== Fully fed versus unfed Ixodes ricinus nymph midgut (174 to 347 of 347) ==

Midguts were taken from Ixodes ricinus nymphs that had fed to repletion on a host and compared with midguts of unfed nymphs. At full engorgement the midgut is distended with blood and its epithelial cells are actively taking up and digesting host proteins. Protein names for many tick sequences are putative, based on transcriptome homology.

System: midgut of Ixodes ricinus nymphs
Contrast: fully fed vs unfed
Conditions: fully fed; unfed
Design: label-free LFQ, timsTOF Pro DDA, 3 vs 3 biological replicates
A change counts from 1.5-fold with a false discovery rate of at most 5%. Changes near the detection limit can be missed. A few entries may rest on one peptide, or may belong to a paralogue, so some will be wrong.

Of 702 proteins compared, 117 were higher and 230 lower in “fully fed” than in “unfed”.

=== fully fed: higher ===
{"Gene or accession": "Irseq_680289", "Name": "putative heat shock 70 kda protein 5 SAMPLES: mean_LFQ_UF_n-22, mean_LFQ_2D_n-23, mean_LFQ_FF_n-23, mean_LFQ_14AD_n-23, mean_LFQ_4wAD_n-22", "Fold change": "3x", "Same direction in": "3/3"}
{"Gene or accession": "JAP70356.1", "Name": "putative 60s ribosomal protein l10a", "Fold change": "2.9x", "Same direction in": "3/3"}
{"Gene or accession": "Irseq_1239737", "Name": "putative ribose-phosphate pyrophosphokinase SAMPLES: mean_LFQ_UF_n-18, mean_LFQ_2D_n-19, mean_LFQ_FF_n-20, mean_LFQ_14AD_n-19, mean_LFQ_4wAD_n-19", "Fold change": "2.9x", "Same direction in": "3/3"}
{"Gene or accession": "Irseq_644106", "Name": "putative protein SAMPLES: mean_LFQ_UF_n-17, mean_LFQ_2D_n-18, mean_LFQ_FF_n-19, mean_LFQ_14AD_n-19, mean_LFQ_4wAD_n-18", "Fold change": "2.9x", "Same direction in": "3/3"}
{"Gene or accession": "V5IFB4", "Name": "ATP synthase F1 subunit epsilon", "Fold change": "2.9x", "Same direction in": "3/3"}
{"Gene or accession": "Irseq_1243509", "Name": "putative cystathionine beta-lyases/cystathionine gamma-synthase SAMPLES: mean_LFQ_UF_n-19, mean_LFQ_FF_n-21, mean_LFQ_14AD_n-20, mean_LFQ_4wAD_n-20", "Fold change": "2.9x", "Same direction in": "3/3"}
{"Gene or accession": "Irseq_941602", "Name": "putative ca2+-binding actin-bundling protein actinin SAMPLES: mean_LFQ_UF_n-20, mean_LFQ_2D_n-20, mean_LFQ_FF_n-21, mean_LFQ_14AD_n-19, mean_LFQ_4wAD_n-19", "Fold change": "2.8x", "Same direction in": "3/3"}
{"Gene or accession": "JAP73565.1", "Name": "putative ribosome-binding protein 1", "Fold change": "2.8x", "Same direction in": "3/3"}
{"Gene or accession": "A0A147BL70", "Name": "Putative formyltetrahydrofolate dehydrogenase", "Fold change": "2.8x", "Same direction in": "3/3"}
{"Gene or accession": "V5HMB7", "Name": "Peptidase M20 domain-containing protein 2", "Fold change": "2.7x", "Same direction in": "3/3"}
{"Gene or accession": "Irseq_872252", "Name": "putative gmp synthase SAMPLES: mean_LFQ_UF_n-21, mean_LFQ_2D_n-21, mean_LFQ_FF_n-22, mean_LFQ_14AD_n-21, mean_LFQ_4wAD_n-21", "Fold change": "2.6x", "Same direction in": "3/3"}
{"Gene or accession": "V5I2X9", "Name": "Putative cathepsin b", "Fold change": "2.6x", "Same direction in": "3/3"}
{"Gene or accession": "A0A0K8RJV4", "Name": "Protein disulfide-isomerase", "Fold change": "2.6x", "Same direction in": "3/3"}
{"Gene or accession": "JAP70825.1", "Name": "putative microtubule-actin cross-linking factor 1 isoform x9, partial", "Fold change": "2.5x", "Same direction in": "3/3"}
{"Gene or accession": "A0A0K8R9F2", "Name": "Translationally-controlled tumor protein homolog", "Fold change": "2.5x", "Same direction in": "3/3"}
{"Gene or accession": "JAP73118.1", "Name": "putative glyoxylate/hydroxypyruvate reduct", "Fold change": "2.5x", "Same direction in": "3/3"}
{"Gene or accession": "JAP74001.1", "Name": "putative ribosomal protein l22", "Fold change": "2.4x", "Same direction in": "3/3"}
{"Gene or accession": "JAP69898.1", "Name": "putative chloride intracellular channel exc-4", "Fold change": "2.4x", "Same direction in": "3/3"}
{"Gene or accession": "Irseq_742764", "Name": "putative rab protein geranylgeranyltransferase component a SAMPLES: mean_LFQ_UF_n-19, mean_LFQ_2D_n-19, mean_LFQ_FF_n-20, mean_LFQ_14AD_n-19, mean_LFQ_4wAD_n-20", "Fold change": "2.4x", "Same direction in": "3/3"}
{"Gene or accession": "Irseq_1238865", "Name": "putative aminopeptidase SAMPLES: mean_LFQ_UF_n-21, mean_LFQ_2D_n-21, mean_LFQ_FF_n-22, mean_LFQ_14AD_n-23, mean_LFQ_4wAD_n-23", "Fold change": "2.4x", "Same direction in": "3/3"}
{"Gene or accession": "JAP72558.1", "Name": "putative transketolase", "Fold change": "2.3x", "Same direction in": "3/3"}
{"Gene or accession": "JAP73974.1", "Name": "putative fatty acid-binding protein fabp", "Fold change": "2.3x", "Same direction in": "3/3"}
{"Gene or accession": "Irseq_712172", "Name": "putative c1-tetrahydrofolate synthase - probable fragment SAMPLES: mean_LFQ_UF_n-17, mean_LFQ_2D_n-17, mean_LFQ_FF_n-19, mean_LFQ_14AD_n-18, mean_LFQ_4wAD_n-18", "Fold change": "2.3x", "Same direction in": "3/3"}
{"Gene or accession": "V5IFH4", "Name": "Putative heat shock protein 105 kDa", "Fold change": "2.3x", "Same direction in": "3/3"}
{"Gene or accession": "A0A0K8R8N9", "Name": "Heat shock protein 83", "Fold change": "2.3x", "Same direction in": "3/3"}
{"Gene or accession": "V5HE64", "Name": "Twinfilin", "Fold change": "2.2x", "Same direction in": "3/3"}
{"Gene or accession": "A0A0K8R996", "Name": "Putative heat shock-related protein", "Fold change": "2.2x", "Same direction in": "2/2"}
{"Gene or accession": "JAP71861.1", "Name": "putative aldehyde dehydrogenase, partial", "Fold change": "2.2x", "Same direction in": "3/3"}
{"Gene or accession": "JAP69203.1", "Name": "putative 40s ribosomal protein s2", "Fold change": "2.2x", "Same direction in": "3/3"}
{"Gene or accession": "A0A0K8R705", "Name": "Putative elongation factor 1 beta/delta chain", "Fold change": "2.2x", "Same direction in": "3/3"}
{"Gene or accession": "Irseq_748685", "Name": "putative transketolase SAMPLES: mean_LFQ_UF_n-21, mean_LFQ_2D_n-20, mean_LFQ_FF_n-22, mean_LFQ_14AD_n-21, mean_LFQ_4wAD_n-22", "Fold change": "2.2x", "Same direction in": "3/3"}
{"Gene or accession": "JAP71022.1", "Name": "putative atp synthase-like protein", "Fold change": "2.1x", "Same direction in": "3/3"}
{"Gene or accession": "A0A131Y0F2", "Name": "Glycerol-3-phosphate dehydrogenase", "Fold change": "2.1x", "Same direction in": "3/3"}
{"Gene or accession": "Irseq_1206280", "Name": "putative ubiquitin-like modifier-activating enzyme 1 SAMPLES: mean_LFQ_UF_n-19, mean_LFQ_2D_n-19, mean_LFQ_FF_n-20, mean_LFQ_14AD_n-18, mean_LFQ_4wAD_n-19", "Fold change": "2.1x", "Same direction in": "3/3"}
{"Gene or accession": "A0A0K8RBZ1", "Name": "Tubulin beta chain", "Fold change": "2.1x", "Same direction in": "3/3"}
{"Gene or accession": "A0A0K8RGF8", "Name": "Putative 40s ribosomal protein s3", "Fold change": "2.1x", "Same direction in": "3/3"}
{"Gene or accession": "JAP69197.1", "Name": "putative programmed cell death protein", "Fold change": "2.1x", "Same direction in": "3/3"}
{"Gene or accession": "V5HSI0", "Name": "Putative farnesoic acid o-methyltransferase", "Fold change": "2x", "Same direction in": "3/3"}
{"Gene or accession": "A0A0K8RE06", "Name": "60S acidic ribosomal protein P2", "Fold change": "2x", "Same direction in": "3/3"}
{"Gene or accession": "JAP72692.1", "Name": "putative phosphoribosylformylglycinamidine synthase", "Fold change": "2x", "Same direction in": "3/3"}
{"Gene or accession": "Irseq_1009453", "Name": "putative epidermal growth factor receptor kinase substrate SAMPLES: mean_LFQ_UF_n-18, mean_LFQ_2D_n-19, mean_LFQ_FF_n-19", "Fold change": "2x", "Same direction in": "3/3"}
{"Gene or accession": "seqSigP-736507", "Name": "putative glycine cleavage system h protein lipoate-binding SAMPLES: mean_LFQ_UF_n-19, mean_LFQ_2D_n-20, mean_LFQ_FF_n-20, mean_LFQ_14AD_n-19, mean_LFQ_4wAD_n-18", "Fold change": "2x", "Same direction in": "3/3"}
{"Gene or accession": "V5IK37", "Name": "S-adenosylmethionine synthase", "Fold change": "2x", "Same direction in": "3/3"}
{"Gene or accession": "A0A147BUX4", "Name": "F-actin-capping protein subunit beta", "Fold change": "1.9x", "Same direction in": "3/3"}
{"Gene or accession": "V5HHH1", "Name": "40S ribosomal protein SA", "Fold change": "1.9x", "Same direction in": "3/3"}
{"Gene or accession": "A0A6B0VAH3", "Name": "Reticulon-like protein", "Fold change": "1.9x", "Same direction in": "3/3"}
{"Gene or accession": "JAP72258.1", "Name": "putative imp dehydrogenase/gmp reductase", "Fold change": "1.9x", "Same direction in": "3/3"}
{"Gene or accession": "A0A0K8REQ9", "Name": "Putative calmodulin", "Fold change": "1.9x", "Same direction in": "3/3"}
{"Gene or accession": "Irseq_1045080", "Name": "putative glutathione s-transferase ixodes ricinus SAMPLES: mean_LFQ_UF_n-21, mean_LFQ_2D_n-19, mean_LFQ_FF_n-21, mean_LFQ_14AD_n-22, mean_LFQ_4wAD_n-22", "Fold change": "1.9x", "Same direction in": "3/3"}
{"Gene or accession": "seqSigP-793293", "Name": "putative succinate dehydrogenase SAMPLES: mean_LFQ_UF_n-18, mean_LFQ_2D_n-19, mean_LFQ_FF_n-19, mean_LFQ_14AD_n-17, mean_LFQ_4wAD_n-17", "Fold change": "1.9x", "Same direction in": "3/3"}
{"Gene or accession": "Irseq_631496", "Name": "", "Fold change": "1.9x", "Same direction in": "3/3"}
{"Gene or accession": "Irseq_914318", "Name": "", "Fold change": "1.9x", "Same direction in": "3/3"}
{"Gene or accession": "A0A0K8R3P5", "Name": "Phosphoenolpyruvate carboxykinase (GTP)", "Fold change": "1.9x", "Same direction in": "3/3"}
{"Gene or accession": "Irseq_1056490", "Name": "putative cathepsin d SAMPLES: mean_LFQ_UF_n-19, mean_LFQ_2D_n-20, mean_LFQ_FF_n-20, mean_LFQ_14AD_n-20, mean_LFQ_4wAD_n-21", "Fold change": "1.9x", "Same direction in": "3/3"}
{"Gene or accession": "Irseq_851368", "Name": "putative titin - 10 OH-glycosylation sites SAMPLES: mean_LFQ_UF_n-20, mean_LFQ_2D_n-19, mean_LFQ_FF_n-21, mean_LFQ_4wAD_n-18", "Fold change": "1.8x", "Same direction in": "3/3"}
{"Gene or accession": "seqSigP-1028548", "Name": "putative cell adhesion molecule - signalP detected SAMPLES: mean_LFQ_UF_n-20, mean_LFQ_2D_n-21, mean_LFQ_FF_n-21, mean_LFQ_14AD_n-22, mean_LFQ_4wAD_n-21", "Fold change": "1.8x", "Same direction in": "3/3"}
{"Gene or accession": "JAB83216.1", "Name": "putative aicar transformylase/imp cyclohydrolase/methylglyoxal synthase", "Fold change": "1.8x", "Same direction in": "3/3"}
{"Gene or accession": "A0A0K8R9U9", "Name": "Peptidyl-prolyl cis-trans isomerase", "Fold change": "1.8x", "Same direction in": "3/3"}
{"Gene or accession": "Irseq_931679", "Name": "putative malate dehydrogenase dermacentor reticulatus SAMPLES: mean_LFQ_UF_n-18, mean_LFQ_2D_n-19, mean_LFQ_FF_n-19, mean_LFQ_14AD_n-18", "Fold change": "1.7x", "Same direction in": "3/3"}

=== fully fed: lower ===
{"Gene or accession": "JAP72940.1", "Name": "putative methyltransferase", "Fold change": "2.7x", "Same direction in": "2/2"}
{"Gene or accession": "A0A0K8REA0", "Name": "Putative cathepsin l-like cysteine proteinase b", "Fold change": "2.7x", "Same direction in": "3/3"}
{"Gene or accession": "JAB79015.1", "Name": "putative muscle-specific protein", "Fold change": "2.6x", "Same direction in": "3/3"}
{"Gene or accession": "Irseq_1216273", "Name": "putative cytochrome c oxidase subunit vb SAMPLES: mean_LFQ_UF_n-22, mean_LFQ_2D_n-23, mean_LFQ_FF_n-20", "Fold change": "2.5x", "Same direction in": "3/3"}
{"Gene or accession": "A0A0K8RIJ1", "Name": "Histone H2A", "Fold change": "2.5x", "Same direction in": "3/3"}
{"Gene or accession": "V5IF43", "Name": "Putative lamin", "Fold change": "2.5x", "Same direction in": "3/3"}
{"Gene or accession": "JAP75080.1", "Name": "putative dna-directed rna polymerase i subunit rpa49-like protein", "Fold change": "2.5x", "Same direction in": "3/3"}
{"Gene or accession": "Irseq_699730", "Name": "", "Fold change": "2.5x", "Same direction in": "3/3"}
{"Gene or accession": "A0A0K8RBF2", "Name": "40S ribosomal protein S20", "Fold change": "2.5x", "Same direction in": "3/3"}
{"Gene or accession": "JAP73252.1", "Name": "putative profilin binds actin monomers", "Fold change": "2.5x", "Same direction in": "3/3"}
{"Gene or accession": "JAP70973.1", "Name": "putative rna-binding protein lark, partial", "Fold change": "2.4x", "Same direction in": "3/3"}
{"Gene or accession": "A0A0K8R9H0", "Name": "Complex I-B17", "Fold change": "2.4x", "Same direction in": "3/3"}
{"Gene or accession": "JAP71956.1", "Name": "putative 40s ribosomal protein s8, partial", "Fold change": "2.4x", "Same direction in": "3/3"}
{"Gene or accession": "A0A0K8RDN7", "Name": "Putative differentiation-related protein", "Fold change": "2.4x", "Same direction in": "3/3"}
{"Gene or accession": "A0A0K8RHA6", "Name": "LMWPc domain-containing protein", "Fold change": "2.4x", "Same direction in": "3/3"}
{"Gene or accession": "V5HVD8", "Name": "Putative ventricular cardiac muscle cell development", "Fold change": "2.3x", "Same direction in": "3/3"}
{"Gene or accession": "JAP68959.1", "Name": "putative elongation factor tu mitochondrial", "Fold change": "2.3x", "Same direction in": "3/3"}
{"Gene or accession": "V5HKG8", "Name": "Putative cysteine s-methyltransferase", "Fold change": "2.3x", "Same direction in": "3/3"}
{"Gene or accession": "JAP73119.1", "Name": "putative succinyl-coa synthetase alpha subunit", "Fold change": "2.3x", "Same direction in": "3/3"}
{"Gene or accession": "JAP71915.1", "Name": "putative nucleoside diphosphate-sugar hydrolase of the mutt nudix family", "Fold change": "2.3x", "Same direction in": "3/3"}
{"Gene or accession": "ppiA", "Name": "Peptidyl-prolyl cis-trans isomerase", "Fold change": "2.3x", "Same direction in": "3/3"}
{"Gene or accession": "V5HQX6", "Name": "Putative splicing factor proline-and glutamine-rich", "Fold change": "2.3x", "Same direction in": "3/3"}
{"Gene or accession": "A0A0K8RHU7", "Name": "Coiled-coil domain-containing protein 58", "Fold change": "2.2x", "Same direction in": "2/2"}
{"Gene or accession": "V5I066", "Name": "Putative heteroproteinous nuclear ribonucleoprotein u-like 1", "Fold change": "2.2x", "Same direction in": "3/3"}
{"Gene or accession": "A0A0K8R9B7", "Name": "Mitochondrial import receptor subunit TOM22 homolog", "Fold change": "2.2x", "Same direction in": "2/2"}
{"Gene or accession": "A0A0K8RA69", "Name": "Putative 16 kDa thioredoxion", "Fold change": "2.2x", "Same direction in": "3/3"}
{"Gene or accession": "V5HJY9", "Name": "Putative substrate adhesion-dependent cell spreading", "Fold change": "2.2x", "Same direction in": "3/3"}
{"Gene or accession": "A0A147BUC1", "Name": "Ribose-5-phosphate isomerase", "Fold change": "2.2x", "Same direction in": "3/3"}
{"Gene or accession": "JAP74897.1", "Name": "putative trna-binding protein", "Fold change": "2.2x", "Same direction in": "2/2"}
{"Gene or accession": "Irseq_1047090", "Name": "putative rna-binding protein 1 - 10 OH-glycosylation sites SAMPLES: mean_LFQ_UF_n-20, mean_LFQ_2D_n-20, mean_LFQ_FF_n-19", "Fold change": "2.1x", "Same direction in": "3/3"}
{"Gene or accession": "A0A0K8R6Q5", "Name": "Putative muscle lim protein isoform a isoform", "Fold change": "2.1x", "Same direction in": "3/3"}
{"Gene or accession": "Irseq_1002968", "Name": "putative zeta-crystallin with nadp-dependent quinone reductase activity SAMPLES: mean_LFQ_UF_n-18, mean_LFQ_FF_n-16, mean_LFQ_14AD_n-17, mean_LFQ_4wAD_n-17", "Fold change": "2.1x", "Same direction in": "3/3"}
{"Gene or accession": "Irseq_934919", "Name": "putative laminin - signalP detected SAMPLES: mean_LFQ_UF_n-22, mean_LFQ_2D_n-21, mean_LFQ_FF_n-21, mean_LFQ_14AD_n-20, mean_LFQ_4wAD_n-19", "Fold change": "2.1x", "Same direction in": "3/3"}
{"Gene or accession": "A0A0K8RG94", "Name": "Putative nadh:ubiquinone oxidoreductase ndufs8/23 kDa subunit", "Fold change": "2.1x", "Same direction in": "2/2"}
{"Gene or accession": "Irseq_636220", "Name": "putative rna-binding protein lark SAMPLES: mean_LFQ_UF_n-22, mean_LFQ_2D_n-22, mean_LFQ_FF_n-21, mean_LFQ_14AD_n-19, mean_LFQ_4wAD_n-20", "Fold change": "2.1x", "Same direction in": "3/3"}
{"Gene or accession": "V5IF11", "Name": "Putative rna-binding protein musashi/mrna cleavage and polyadenylation factor i complex", "Fold change": "2.1x", "Same direction in": "3/3"}
{"Gene or accession": "V5HH33", "Name": "Putative 26s proteasome regulatory complex atpase rpt5", "Fold change": "2.1x", "Same direction in": "3/3"}
{"Gene or accession": "A8D0K2", "Name": "Cathepsin C", "Fold change": "2.1x", "Same direction in": "3/3"}
{"Gene or accession": "Irseq_851241", "Name": "putative ubiquinone oxidoreductase SAMPLES: mean_LFQ_UF_n-19, mean_LFQ_2D_n-18, mean_LFQ_FF_n-18", "Fold change": "2.1x", "Same direction in": "3/3"}
{"Gene or accession": "V5H088", "Name": "Putative sulfotransferase", "Fold change": "2x", "Same direction in": "3/3"}
{"Gene or accession": "Irseq_876106", "Name": "putative proliferation-associated protein 2g4 SAMPLES: mean_LFQ_UF_n-17, mean_LFQ_2D_n-17, mean_LFQ_FF_n-16", "Fold change": "2x", "Same direction in": "2/2"}
{"Gene or accession": "V5HJL9", "Name": "Putative far upstream element fuse binding protein 1", "Fold change": "2x", "Same direction in": "3/3"}
{"Gene or accession": "V5HX21", "Name": "Protein transport protein Sec61 subunit beta", "Fold change": "2x", "Same direction in": "3/3"}
{"Gene or accession": "V5HGY8", "Name": "Putative alpha crystallins", "Fold change": "2x", "Same direction in": "3/3"}
{"Gene or accession": "V5H0H2", "Name": "Putative grp-3 322 glycine rich family", "Fold change": "2x", "Same direction in": "3/3"}
{"Gene or accession": "JAP75504.1", "Name": "putative atp synthase h+ transporting mitochondrial f1 complex delta subunit precursor", "Fold change": "2x", "Same direction in": "3/3"}
{"Gene or accession": "Irseq_690542", "Name": "putative proteasome beta type-7 subunit SAMPLES: mean_LFQ_UF_n-18, mean_LFQ_2D_n-18, mean_LFQ_FF_n-17, mean_LFQ_4wAD_n-18", "Fold change": "1.9x", "Same direction in": "2/2"}
{"Gene or accession": "JAP70351.1", "Name": "putative ribosomal protein l18a, partial", "Fold change": "1.9x", "Same direction in": "3/3"}
{"Gene or accession": "Irseq_944464", "Name": "putative alpha-catenin - probable fragment SAMPLES: mean_LFQ_UF_n-20, mean_LFQ_2D_n-19, mean_LFQ_FF_n-19, mean_LFQ_14AD_n-18, mean_LFQ_4wAD_n-19", "Fold change": "1.9x", "Same direction in": "3/3"}
{"Gene or accession": "Irseq_1035574", "Name": "putative late endosomal/lysosomal adaptor mapk and mtor activator 1 rhipicephalus pulchellus SAMPLES: mean_LFQ_UF_n-18, mean_LFQ_2D_n-18, mean_LFQ_FF_n-18", "Fold change": "1.9x", "Same direction in": "3/3"}
{"Gene or accession": "V5GZD5", "Name": "Putative hu li tai shao", "Fold change": "1.9x", "Same direction in": "3/3"}
{"Gene or accession": "JAP72924.1", "Name": "putative spermidine synthase", "Fold change": "1.9x", "Same direction in": "3/3"}
{"Gene or accession": "A0A0K8R833", "Name": "MICOS complex subunit", "Fold change": "1.9x", "Same direction in": "3/3"}
{"Gene or accession": "V5HBP8", "Name": "Putative vesicle-associated membrane protein 1 vamp-1 synaptobrevin-1 isoform 2 ciona intestinalis", "Fold change": "1.8x", "Same direction in": "3/3"}
{"Gene or accession": "V5H3J1", "Name": "Putative secreted protein", "Fold change": "1.8x", "Same direction in": "3/3"}
{"Gene or accession": "Irseq_914913", "Name": "Histone H4", "Fold change": "1.8x", "Same direction in": "3/3"}
{"Gene or accession": "JAP71800.1", "Name": "putative alcohol dehydrogenase class iii", "Fold change": "1.7x", "Same direction in": "3/3"}
{"Gene or accession": "JAP71975.1", "Name": "putative multifunctional chaperone 14-3-3 family", "Fold change": "1.7x", "Same direction in": "3/3"}
{"Gene or accession": "Irseq_1241656", "Name": "putative heat shock 70 kda protein ixodes ricinus SAMPLES: mean_LFQ_UF_n-22, mean_LFQ_2D_n-22, mean_LFQ_FF_n-21, mean_LFQ_14AD_n-18, mean_LFQ_4wAD_n-17", "Fold change": "1.7x", "Same direction in": "3/3"}
{"Gene or accession": "V5HKG2", "Name": "60S ribosomal protein L34", "Fold change": "1.6x", "Same direction in": "3/3"}

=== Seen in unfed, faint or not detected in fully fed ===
{"Gene or accession": "Irseq_1170397", "Name": "putative nucleolar protein 58 SAMPLES: mean_LFQ_UF_n-18", "Replicates detected": "3/3"}
{"Gene or accession": "JAP73312.1", "Name": "putative rna polymerase sigma factor", "Replicates detected": "3/3"}
{"Gene or accession": "Irseq_1056876", "Name": "putative acyl-coa synthetase SAMPLES: mean_LFQ_UF_n-18", "Replicates detected": "3/3"}
{"Gene or accession": "JAP75484.1", "Name": "putative transcription factor a mitochondrial, partial", "Replicates detected": "3/3"}
{"Gene or accession": "A0A0K8RE08", "Name": "Isocitrate dehydrogenase", "Replicates detected": "3/3"}
{"Gene or accession": "A0A147BQC3", "Name": "Putative chymotrypsin-elastase inhibitor ixodidin", "Replicates detected": "3/3"}
{"Gene or accession": "Irseq_944276", "Name": "putative multifunctional methyltransferase subunit trm112-like protein SAMPLES: mean_LFQ_UF_n-18, mean_LFQ_2D_n-18", "Replicates detected": "3/3"}
{"Gene or accession": "V5HIY1", "Name": "Glutamate synthase (NADPH)", "Replicates detected": "3/3"}
{"Gene or accession": "JAP70680.1", "Name": "putative ubiquinol cytochrome c reductase subunit rip1", "Replicates detected": "3/3"}
{"Gene or accession": "A0A6B0V618", "Name": "Putative heat shock-related protein", "Replicates detected": "3/3"}
{"Gene or accession": "V5I5P9", "Name": "Putative stretch regulated skeletal muscle protein", "Replicates detected": "3/3"}
{"Gene or accession": "A0A0K8RH49", "Name": "Putative cuticle protein", "Replicates detected": "3/3"}
{"Gene or accession": "Irseq_879605", "Name": "putative camp-dependent protein kinase type i regulatory subunit isoform 1 SAMPLES: mean_LFQ_UF_n-18, mean_LFQ_2D_n-17", "Replicates detected": "3/3"}
{"Gene or accession": "A0A147BH31", "Name": "Nucleoprotein TPR", "Replicates detected": "3/3"}
{"Gene or accession": "A0A0K8RQN0", "Name": "Putative delta-1-pyrroline-5-carboxylate dehydrogenase", "Replicates detected": "3/3"}
{"Gene or accession": "V5H8F2", "Name": "Malate dehydrogenase", "Replicates detected": "3/3"}
{"Gene or accession": "A0A6B0VC67", "Name": "Putative heteroproteinous nuclear ribonucleoprotein r rrm superfamily", "Replicates detected": "3/3"}
{"Gene or accession": "Irseq_836904", "Name": "putative protein SAMPLES: mean_LFQ_UF_n-18", "Replicates detected": "3/3"}
{"Gene or accession": "JAP75309.1", "Name": "putative secreted and surface protein, partial", "Replicates detected": "3/3"}
{"Gene or accession": "V5I0H8", "Name": "Putative sulfotransferase", "Replicates detected": "3/3"}
{"Gene or accession": "A0A147BUF1", "Name": "Putative ubiquitin-like protein regulator of apoptosis", "Replicates detected": "3/3"}
{"Gene or accession": "JAP71179.1", "Name": "putative misexpression suppressor of ksr", "Replicates detected": "3/3"}
{"Gene or accession": "A0A090XAZ0", "Name": "Putative secreted protein", "Replicates detected": "3/3"}
{"Gene or accession": "Irseq_1088767", "Name": "putative ribosomal protein SAMPLES: mean_LFQ_UF_n-17, mean_LFQ_2D_n-18", "Replicates detected": "3/3"}
{"Gene or accession": "Irseq_1018530", "Name": "Conserved hypothetical protein SAMPLES: mean_LFQ_UF_n-17", "Replicates detected": "3/3"}
{"Gene or accession": "JAP71480.1", "Name": "hypothetical protein", "Replicates detected": "3/3"}
{"Gene or accession": "JAP75465.1", "Name": "putative transcriptional coactivator p15", "Replicates detected": "3/3"}
{"Gene or accession": "A0A0K8R8L2", "Name": "Hipothetical protein", "Replicates detected": "3/3"}
{"Gene or accession": "JAP70645.1", "Name": "putative nucleolar protein, partial", "Replicates detected": "3/3"}
{"Gene or accession": "V5HY89", "Name": "Pre-mRNA-processing factor 19", "Replicates detected": "3/3"}
{"Gene or accession": "A0A090XDS0", "Name": "Putative cell adhesion molecule", "Replicates detected": "3/3"}
{"Gene or accession": "V5I405", "Name": "Complex I-MWFE", "Replicates detected": "3/3"}
{"Gene or accession": "Irseq_818183", "Name": "putative choline transporter-like protein - 9 predicted membrane helices SAMPLES: mean_LFQ_UF_n-17", "Replicates detected": "3/3"}
{"Gene or accession": "V5GHJ0", "Name": "Putative chitin binding peritrophin-a domain protein", "Replicates detected": "3/3"}
{"Gene or accession": "Irseq_1029143", "Name": "putative splicing factor rnps1 sr protein - probable fragment - 44 OH-glycosylation sites - 44 NetOglyc sites SAMPLES: mean_LFQ_UF_n-17", "Replicates detected": "3/3"}
{"Gene or accession": "Irseq_949416", "Name": "putative neural cell adhesion molecule l1 SAMPLES: mean_LFQ_UF_n-17", "Replicates detected": "3/3"}
{"Gene or accession": "JAP73066.1", "Name": "putative flotillin", "Replicates detected": "3/3"}
{"Gene or accession": "JAP73045.1", "Name": "putative 15-hydroxyprostaglandin dehydrogenase", "Replicates detected": "3/3"}
{"Gene or accession": "A0A090XDF6", "Name": "Putative host cell transcription factor hcfc1", "Replicates detected": "3/3"}
{"Gene or accession": "JAP73987.1", "Name": "putative ribosomal protein l36", "Replicates detected": "3/3"}
{"Gene or accession": "Irseq_757514", "Name": "putative splicing factor 3b - 19 OH-glycosylation sites - 19 NetOglyc sites SAMPLES: mean_LFQ_UF_n-17", "Replicates detected": "3/3"}
{"Gene or accession": "JAP73072.1", "Name": "putative fkbp-type peptidyl-prolyl cis-trans isomerase", "Replicates detected": "3/3"}
{"Gene or accession": "JAP72005.1", "Name": "putative 20s proteasome regulatory subunit alpha type", "Replicates detected": "3/3"}
{"Gene or accession": "V5HYK4", "Name": "5'-3' exoribonuclease", "Replicates detected": "3/3"}
{"Gene or accession": "Irseq_1221860", "Name": "putative paramyosin - 14 OH-glycosylation sites - 14 NetOglyc sites SAMPLES: mean_LFQ_UF_n-17, mean_LFQ_2D_n-17", "Replicates detected": "3/3"}
{"Gene or accession": "A0A6B0USY6", "Name": "Putative conserved secreted protein", "Replicates detected": "3/3"}
{"Gene or accession": "A0A6B0VES9", "Name": "Putative transcription coactivator", "Replicates detected": "3/3"}
{"Gene or accession": "JAP70724.1", "Name": "hypothetical protein, partial", "Replicates detected": "3/3"}
{"Gene or accession": "seqSigP-942936", "Name": "putative family i63 unassigned peptidase inhibitor - signalP detected SAMPLES: mean_LFQ_UF_n-17, mean_LFQ_2D_n-18", "Replicates detected": "3/3"}
{"Gene or accession": "A0A090XAJ8", "Name": "Putative heat shock protein", "Replicates detected": "3/3"}
{"Gene or accession": "A0A0K8RC02", "Name": "Glutaredoxin domain-containing protein", "Replicates detected": "3/3"}
{"Gene or accession": "V5HEN0", "Name": "Putative trna selenocysteine 1 associated protein 1", "Replicates detected": "3/3"}
{"Gene or accession": "A0A6B0UQ26", "Name": "Putative single-stranded dna-binding protein mitochondrial", "Replicates detected": "3/3"}
{"Gene or accession": "A0A090XDU6", "Name": "Putative alternative splicing factor", "Replicates detected": "3/3"}
{"Gene or accession": "JAP75186.1", "Name": "putative transglutaminase/protease-like protein, partial", "Replicates detected": "3/3"}